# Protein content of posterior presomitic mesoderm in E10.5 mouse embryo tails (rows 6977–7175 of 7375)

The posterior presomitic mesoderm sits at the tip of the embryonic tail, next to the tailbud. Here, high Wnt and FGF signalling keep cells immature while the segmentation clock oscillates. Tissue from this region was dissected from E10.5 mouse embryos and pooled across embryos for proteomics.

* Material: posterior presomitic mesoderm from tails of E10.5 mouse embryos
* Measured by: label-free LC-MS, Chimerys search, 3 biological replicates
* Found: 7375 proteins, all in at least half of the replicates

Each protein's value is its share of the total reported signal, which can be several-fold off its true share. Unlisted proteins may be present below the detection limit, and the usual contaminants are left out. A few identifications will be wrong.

Tmem185b (Transmembrane protein 185B) [Q8R3R5]: 0.61 ppm; Ino80d (INO80 complex subunit D) [Q66JY2]: 0.6 ppm; Gk (Glycerol kinase) [Q64516]: 0.6 ppm, detected in 2 of 3; Q9D8S2 (AP complex subunit beta): 0.6 ppm; Oma1 (Metalloendopeptidase OMA1, mitochondrial) [Q9D8H7]: 0.6 ppm, detected in 2 of 3; Mif4gd (MIF4G domain-containing protein) [Q3UBZ5]: 0.6 ppm; Znf654 (Zinc finger protein 654) [Q9DAU9]: 0.6 ppm; Otub2 (Ubiquitin thioesterase) [D3Z0Y8]: 0.6 ppm; Mtss1 (MKIAA0429 protein) [Q6ZQB7]: 0.6 ppm, detected in 2 of 3; Kidins220 (Kinase D-interacting substrate 220) [E9Q9B7]: 0.6 ppm; Cox20 (Cytochrome c oxidase assembly protein COX20, mitochondrial) [Q9D7J4]: 0.6 ppm, detected in 2 of 3; Katnal1 (Katanin p60 ATPase-containing subunit A-like 1) [Q8K0T4]: 0.6 ppm; Rpusd1 (RNA pseudouridylate synthase domain-containing protein 1) [Q8VCZ8]: 0.6 ppm; Cenpi (Putative uncharacterized protein) [Q3TTB0]: 0.6 ppm.
2010204K13Rik (CIP7) [Q9JM45]: 0.59 ppm; Cept1 (Choline/ethanolaminephosphotransferase 1) [Q8BGS7]: 0.59 ppm, detected in 2 of 3; Hltf (Helicase-like transcription factor) [Q6PCN7]: 0.59 ppm, detected in 2 of 3; Ndufaf6 (NADH dehydrogenase (ubiquinone) complex I, assembly factor 6) [A2AIL4]: 0.59 ppm; Akr1c18 (Aldo-keto reductase family 1 member C18) [Q8K023]: 0.59 ppm; Alkbh4 (Alpha-ketoglutarate-dependent dioxygenase alkB homolog 4) [Q9D8F1]: 0.59 ppm; Slc43a3 (Equilibrative nucleobase transporter 1) [A2AVZ9]: 0.59 ppm; Atp13a3 (Polyamine-transporting ATPase 13A3) [Q5XF89]: 0.59 ppm; Trmt44 (Probable tRNA (uracil-O(2)-)-methyltransferase) [Q9D2Q2]: 0.59 ppm; Serpinb1a (Leukocyte elastase inhibitor A) [Q9D154]: 0.59 ppm, detected in 2 of 3; Borcs6 (BLOC-1-related complex subunit 6) [Q9D6W8]: 0.59 ppm, detected in 2 of 3; Cnrip1 (CB1 cannabinoid receptor-interacting protein 1) [Q5M8N0]: 0.59 ppm, detected in 2 of 3; Zfp84 (Zinc finger protein 84) [Q3TYR1]: 0.59 ppm; Capn7 (Calpain-7) [Q9R1S8]: 0.58 ppm.
Arhgef5 (Rho guanine nucleotide exchange factor 5) [E9Q7D5]: 0.58 ppm; ND2 (NADH-ubiquinone oxidoreductase chain 2) [A0A141CM16]: 0.58 ppm, detected in 2 of 3; Col4a5 (Col4a5 protein) [Q63ZW6]: 0.58 ppm; Atg13 (Autophagy-related protein 13) [Q91YI1]: 0.58 ppm; Gskip (Putative uncharacterized protein) [Q3TBR1]: 0.58 ppm; Hrob (Homologous recombination OB-fold protein) [Q32P12]: 0.58 ppm, detected in 2 of 3; Zfp319 (Zinc finger protein 319) [Q8C7A0]: 0.57 ppm; Lcor (Uncharacterized protein) [F6RGI3]: 0.57 ppm; Rps6kc1 (Ribosomal protein S6 kinase delta-1) [E9QMX4]: 0.57 ppm; Chpf (Chondroitin sulfate synthase 2) [Q6IQX7]: 0.57 ppm, detected in 2 of 3; Txnip (Thioredoxin-interacting protein) [Q8BG60]: 0.57 ppm; Reck (Reck protein) [A2RSP9]: 0.57 ppm, detected in 2 of 3; Phf20l1 (Phf20l1 protein) [Q6P7V2]: 0.57 ppm; Vangl1 (Vang-like protein 1) [Q80Z96]: 0.57 ppm.
Ddr1 (Receptor-like tyrosine kinase) [O35407]: 0.57 ppm, detected in 2 of 3; Ighg2a (Immunoglobulin heavy constant gamma 2A) [P01865]: 0.56 ppm, detected in 2 of 3; Ksr1 (Kinase suppressor of Ras 1) [Q61097]: 0.56 ppm; Zfta (Zinc finger translocation-associated protein) [Q4VA45]: 0.56 ppm, detected in 2 of 3; Miga1 (Family with sequence similarity 73, member A) [B2RRB9]: 0.55 ppm; Ttc7b (Tetratricopeptide repeat protein 7B) [E9Q6P5]: 0.55 ppm; Uqcc6 (Ubiquinol-cytochrome c reductase complex assembly factor 6) [Q8BTC1]: 0.55 ppm, detected in 2 of 3; Cfi (Complement factor I) [Q61129]: 0.55 ppm, detected in 2 of 3; Hspa12a (Heat shock 70 kDa protein 12A) [Q8K0U4]: 0.55 ppm; Itpkc (Inositol-trisphosphate 3-kinase C) [Q7TS72]: 0.55 ppm; Acp5 (Tartrate-resistant acid phosphatase type 5) [Q05117]: 0.55 ppm, detected in 2 of 3; Cplane1 (Ciliogenesis and planar polarity effector 1) [Q8CE72]: 0.55 ppm; Asxl1 (Additional sex combs-like 1 protein) [Q24JP2]: 0.55 ppm; Tmem259 (Membralin) [Q8CIV2]: 0.54 ppm.
Sp4 (Transcription factor Sp4) [K4DI62]: 0.54 ppm; Sgtb (Small glutamine-rich tetratricopeptide repeat-containing protein beta) [Q8VD33]: 0.54 ppm, detected in 2 of 3; Pacc1 (Putative uncharacterized protein) [Q9CZV9]: 0.54 ppm; Tmem164 (Putative uncharacterized protein) [Q8C237]: 0.54 ppm; Rufy2 (RUN and FYVE domain-containing protein 2) [Q8R4C2]: 0.54 ppm; Orm1 (Alpha-1-acid glycoprotein 1) [Q60590]: 0.54 ppm, detected in 2 of 3; Daam2 (Disheveled-associated activator of morphogenesis 2) [Q80U19]: 0.54 ppm; Ccdc32 (Coiled-coil domain containing 32) [Q3UHY7]: 0.53 ppm, detected in 2 of 3; Nudt22 (Uridine diphosphate glucose pyrophosphatase NUDT22) [Q9DD16]: 0.53 ppm; Zc3h3 (Putative uncharacterized protein) [Q3UUL4]: 0.53 ppm, detected in 2 of 3; Npat (Protein NPAT) [Q8BMA5]: 0.53 ppm, detected in 2 of 3; Mtx3 (Metaxin 3) [D3YTP3]: 0.53 ppm, detected in 2 of 3; Pdzrn3 (E3 ubiquitin-protein ligase PDZRN3) [Q69ZS0]: 0.53 ppm, detected in 2 of 3; AW554918 (Expressed sequence AW554918) [E9QAK8]: 0.53 ppm.
Ticrr (Treslin) [Q8BQ33]: 0.53 ppm; Nbr1 (Next to BRCA1 gene 1 protein) [A2A4N8]: 0.53 ppm, detected in 2 of 3; Nr2c2ap (Nuclear receptor 2C2-associated protein) [Q3TV70]: 0.53 ppm; Dpp7 (Dipeptidyl peptidase 2) [Q9ET22]: 0.53 ppm; Csnk1g2 (Casein kinase I isoform gamma-2) [Q8BVP5]: 0.53 ppm, detected in 2 of 3; B4galt7 (Putative uncharacterized protein) [Q3TAW1]: 0.53 ppm; Wfs1 (Wolframin) [P56695]: 0.52 ppm, detected in 2 of 3; Wdsub1 (WD repeat, SAM and U-box domain-containing protein 1) [Q9D0I6]: 0.52 ppm; Arhgap29 (Rho GTPase-activating protein 29) [Q8CGF1]: 0.52 ppm; Id3 (DNA-binding protein inhibitor ID-3) [P41133]: 0.52 ppm, detected in 2 of 3; E2f3 (Putative uncharacterized protein) [Q3UZJ0]: 0.52 ppm, detected in 2 of 3; Prex2 (Phosphatidylinositol 3,4,5-trisphosphate-dependent Rac exchanger 2 protein) [Q3LAC4]: 0.52 ppm, detected in 2 of 3; Def8 (Differentially expressed in FDCP 8, isoform CRA_c) [G3X9U5]: 0.52 ppm; Mettl21A (Protein N-lysine methyltransferase METTL21A) [Q9CQL0]: 0.52 ppm.
Itprip (Inositol 1,4,5-trisphosphate receptor-interacting protein) [Q3TNL8]: 0.52 ppm; Eps8l2 (Epidermal growth factor receptor kinase substrate 8-like protein 2) [Q99K30]: 0.52 ppm; Zbtb21 (Zinc finger and BTB domain-containing 21) [E9Q444]: 0.52 ppm; Zfpm1 (Zinc finger protein ZFPM1) [O35615]: 0.51 ppm, detected in 2 of 3; Mier3 (Mesoderm induction early response protein 3) [Q3UHF3]: 0.51 ppm, detected in 2 of 3; Myh14 (Myosin-14) [K3W4R2]: 0.51 ppm, detected in 2 of 3; Dusp19 (Dual specificity protein phosphatase 19) [Q8K4T5]: 0.51 ppm, detected in 2 of 3; Mtfr1 (MCG19781, isoform CRA_a) [Q3TTQ5]: 0.51 ppm, detected in 2 of 3; Bloc1s3 (Biogenesis of lysosome-related organelles complex 1 subunit 3) [Q5U5M8]: 0.51 ppm, detected in 2 of 3; Tnfrsf19 (Tumor necrosis factor receptor superfamily member 19) [Q9JLL3]: 0.51 ppm; Rttn (Rotatin) [Q8R4Y8]: 0.51 ppm; Prorp (Mitochondrial ribonuclease P catalytic subunit) [Q8JZY4]: 0.51 ppm; Slc30a5 (Proton-coupled zinc antiporter SLC30A5) [Q8R4H9]: 0.51 ppm, detected in 2 of 3; Zfp105 (Zinc finger protein 105) [G3X9I0]: 0.5 ppm.
Tgfb1i1 (Transforming growth factor beta-1-induced transcript 1 protein) [Q62219]: 0.5 ppm; Bmi1 (MCG9550, isoform CRA_a) [Q2LC58]: 0.5 ppm, detected in 2 of 3; Armcx3 (Armadillo repeat-containing X-linked protein 3) [Q8BHS6]: 0.5 ppm, detected in 2 of 3; Rgs10 (Regulator of G-protein signalling 10) [Q32MD7]: 0.5 ppm, detected in 2 of 3; Q9CRW3 (UPF0538 protein C2orf76 homolog): 0.5 ppm, detected in 2 of 3; Wdr47 (WD repeat-containing protein 47) [Q8CGF6]: 0.5 ppm; Dennd5a (DENN domain-containing protein 5A) [Q6PAL8]: 0.5 ppm; Vti1a (Vesicle transport through interaction with t-SNAREs homolog 1A) [O89116]: 0.5 ppm, detected in 2 of 3; Tfdp2 (Transcription factor Dp-2) [A0A087WPU8]: 0.5 ppm; Ddi1 (Protein DDI1 homolog 1) [Q9DAF3]: 0.5 ppm, detected in 2 of 3; Ppm1d (Putative uncharacterized protein) [Q3TZJ9]: 0.5 ppm, detected in 2 of 3; Gatm (Glycine amidinotransferase, mitochondrial) [Q9D964]: 0.5 ppm, detected in 2 of 3; Tk2 (Putative uncharacterized protein) [Q8BN51]: 0.49 ppm; Lysmd1 (LysM, putative peptidoglycan-binding, domain containing 1) [A6H624]: 0.49 ppm.
Snrnp35 (U11/U12 small nuclear ribonucleoprotein 35 kDa protein) [Q9D384]: 0.49 ppm; Hes1 (Putative uncharacterized protein) [Q3UZZ2]: 0.49 ppm; Fmc1 (Protein FMC1 homolog) [Q9CR13]: 0.49 ppm, detected in 2 of 3; Bcorl1 (BCL-6 corepressor-like protein 1) [A2AQH4]: 0.49 ppm; Mapkapk5 (MAP kinase-activated protein kinase 5) [O54992]: 0.49 ppm, detected in 2 of 3; Xylt2 (Putative uncharacterized protein) [Q3UCI0]: 0.49 ppm; Ino80c (INO80 complex subunit C) [Q8BHA0]: 0.49 ppm; Tspyl1 (Testis-specific Y-encoded-like protein 1) [O88852]: 0.49 ppm, detected in 2 of 3; Slc9a8 (Sodium/hydrogen exchanger 8) [Q8R4D1]: 0.49 ppm; Q3TTL0 (Uncharacterized protein C3orf38 homolog): 0.49 ppm, detected in 2 of 3; Arhgap11a (Rho GTPase-activating protein 11A) [Q80Y19]: 0.49 ppm; Acvr1 (Activin receptor type-1) [P37172]: 0.49 ppm, detected in 2 of 3; Abhd4 (Protein ABHD4) [Q3U7M5]: 0.49 ppm, detected in 2 of 3; Lama4 (Laminin subunit alpha-4) [P97927]: 0.49 ppm.
Cdk19 (Cdc2l6 protein) [B7ZMT1]: 0.49 ppm; Abcb1b (ATP-binding cassette, sub-family B (MDR/TAP), member 1B) [B2RUR3]: 0.48 ppm, detected in 2 of 3; Rgl3 (Ral guanine nucleotide dissociation stimulator-like 3) [Q3UYI5]: 0.48 ppm, detected in 2 of 3; Mixl1 (Homeobox protein MIXL1) [Q9WUI0]: 0.48 ppm; Sbf2 (Myotubularin-related protein 13) [E9PXF8]: 0.48 ppm; Wdfy2 (WD repeat and FYVE domain-containing protein 2) [Q8BUB4]: 0.48 ppm, detected in 2 of 3; Cstpp1 (Centriolar satellite-associated tubulin polyglutamylase complex regulator 1) [Q8BHR8]: 0.48 ppm; Slc46a1 (Proton-coupled folate transporter) [Q6PEM8]: 0.48 ppm; Scai (Protein SCAI) [Q8C8N2]: 0.48 ppm; Zdhhc6 (Palmitoyltransferase ZDHHC6) [Q9CPV7]: 0.48 ppm; Sugp2 (SURP and G-patch domain-containing protein 2) [Q8CH09]: 0.48 ppm; Gna12 (Guanine nucleotide-binding protein subunit alpha-12) [P27600]: 0.48 ppm; Pfkfb1 (6-phosphofructo-2-kinase/fructose-2,6-bisphosphatase 1) [P70266]: 0.47 ppm, detected in 2 of 3; Bcl2 (Apoptosis regulator Bcl-2) [P10417]: 0.47 ppm.
Irf6 (Interferon regulatory factor 6) [P97431]: 0.47 ppm, detected in 2 of 3; Rexo1 (RNA exonuclease 1 homolog) [Q7TT28]: 0.47 ppm; Galns (N-acetylgalactosamine-6-sulfatase) [Q571E4]: 0.47 ppm; Atxn1l (Ataxin-1-like) [P0C7T6]: 0.47 ppm, detected in 2 of 3; Rps6ka6 (Ribosomal protein S6 kinase) [E9QK39]: 0.47 ppm, detected in 2 of 3; Trappc14 (Trafficking protein particle complex subunit 14) [Q3UTZ3]: 0.47 ppm; Gpx2 (Glutathione peroxidase) [A0A0R4J111]: 0.47 ppm, detected in 2 of 3; Rnf149 (E3 ubiquitin-protein ligase RNF149) [Q3U2C5]: 0.47 ppm; Sh3bp2 (SH3 domain-binding protein 2) [E9QJU7]: 0.46 ppm, detected in 2 of 3; Zfp60 (Putative uncharacterized protein) [Q8CEA3]: 0.46 ppm; Vmp1 (Vacuole membrane protein 1) [Q99KU0]: 0.46 ppm, detected in 2 of 3; Chst12 (Carbohydrate sulfotransferase 12) [Q99LL3]: 0.46 ppm; Ldlr (Low-density lipoprotein receptor) [P35951]: 0.46 ppm; B4galt3 (Beta-1,4-galactosyltransferase 3) [Q91YY2]: 0.46 ppm.
Tatdn2 (MKIAA0218 protein) [Q571H2]: 0.46 ppm; Dnajb4 (DnaJ homolog subfamily B member 4) [Q9D832]: 0.46 ppm, detected in 2 of 3; Setd5 (Histone-lysine N-methyltransferase SETD5) [Q5XJV7]: 0.46 ppm; Nemp1 (Nuclear envelope integral membrane protein 1) [Q6ZQE4]: 0.46 ppm, detected in 2 of 3; Rassf7 (Ras association domain-containing protein 7) [A0A1B0GRE0]: 0.46 ppm, detected in 2 of 3; Mzt1 (Mitotic-spindle organizing protein 1) [Q8BUR9]: 0.46 ppm, detected in 2 of 3; Snta1 (Alpha-1-syntrophin) [A2AKD7]: 0.46 ppm; Timm22 (Mitochondrial import inner membrane translocase subunit Tim22) [Q9CQ85]: 0.46 ppm, detected in 2 of 3; Ccnd2 (G1/S-specific cyclin-D2) [P30280]: 0.45 ppm, detected in 2 of 3; Cdin1 (CDNA sequence BC052040) [E9PWV4]: 0.45 ppm, detected in 2 of 3; Fkbp7 (Peptidylprolyl isomerase) [Q3UU11]: 0.45 ppm, detected in 2 of 3; Donson (Protein downstream neighbor of Son) [Q9QXP4]: 0.45 ppm; Snapc4 (snRNA-activating protein complex subunit 4) [A2AIV6]: 0.45 ppm; Asap3 (Arf-GAP with SH3 domain, ANK repeat and PH domain-containing protein 3) [Q5U464]: 0.45 ppm.
Aldh1a7 (Aldehyde dehydrogenase family 1, subfamily A7) [B2RTL5]: 0.45 ppm; Apba3 (Amyloid-beta A4 precursor protein-binding family A member 3) [O88888]: 0.45 ppm, detected in 2 of 3; Tdrkh (Tdrkh protein) [Q6PGG8]: 0.45 ppm; Plcl2 (Inactive phospholipase C-like protein 2) [Q8K394]: 0.45 ppm, detected in 2 of 3; Itprid2 (Protein ITPRID2) [Q922B9]: 0.45 ppm, detected in 2 of 3; Man2a2 (Alpha-mannosidase 2x) [Q8BRK9]: 0.45 ppm; Mast2 (Microtubule-associated serine/threonine-protein kinase 2) [E9Q1Q1]: 0.45 ppm; Fgd5 (MFLJ00274 protein) [Q571N6]: 0.45 ppm; Cep290 (Centrosomal protein of 290 kDa) [E9Q9M0]: 0.44 ppm; Sirpa (Tyrosine-protein phosphatase non-receptor type substrate 1) [P97797]: 0.44 ppm; Zranb3 (DNA annealing helicase and endonuclease ZRANB3) [Q6NZP1]: 0.44 ppm, detected in 2 of 3; Scap (Sterol regulatory element-binding protein cleavage-activating protein) [Q6GQT6]: 0.44 ppm; Trit1 (tRNA dimethylallyltransferase) [Q80UN9]: 0.44 ppm; Myo1d (Unconventional myosin-Id) [Q5SYD0]: 0.44 ppm, detected in 2 of 3.
Serpind1 (Heparin cofactor 2) [P49182]: 0.44 ppm, detected in 2 of 3; Wnt3 (Proto-oncogene Wnt-3) [P17553]: 0.44 ppm, detected in 2 of 3; Pigq (Phosphatidylinositol N-acetylglucosaminyltransferase subunit Q) [Q3TD14]: 0.44 ppm, detected in 2 of 3; Crls1 (Cardiolipin synthase (CMP-forming)) [Q80ZM8]: 0.44 ppm, detected in 2 of 3; Cldn12 (Claudin-12) [Q9ET43]: 0.43 ppm, detected in 2 of 3; Gprasp2 (G-protein coupled receptor-associated sorting protein 2) [Q8BUY8]: 0.43 ppm; Map3k11 (Mitogen-activated protein kinase kinase kinase 11) [Q80XI6]: 0.43 ppm; Pacrgl (PACRG-like protein) [Q9D3X5]: 0.43 ppm, detected in 2 of 3; Polg (DNA polymerase subunit gamma-1) [P54099]: 0.43 ppm, detected in 2 of 3; Steap2 (Metalloreductase STEAP2) [Q8BWB6]: 0.43 ppm, detected in 2 of 3; Gstt2 (Glutathione S-transferase theta-2) [Q61133]: 0.43 ppm; Oplah (5-oxoprolinase) [Q8K010]: 0.43 ppm, detected in 2 of 3; Ikzf5 (Zinc finger protein Pegasus) [Q8BU00]: 0.43 ppm, detected in 2 of 3; Lgals9 (Galectin) [G3X9T7]: 0.43 ppm, detected in 2 of 3.
Ube2e3 (Ubiquitin-conjugating enzyme E2 E3) [P52483]: 0.43 ppm, detected in 2 of 3; Asnsd1 (Asparagine synthetase domain-containing protein 1) [Q8BFS9]: 0.43 ppm; Gpr89 (Golgi pH regulator) [Q8BS95]: 0.43 ppm.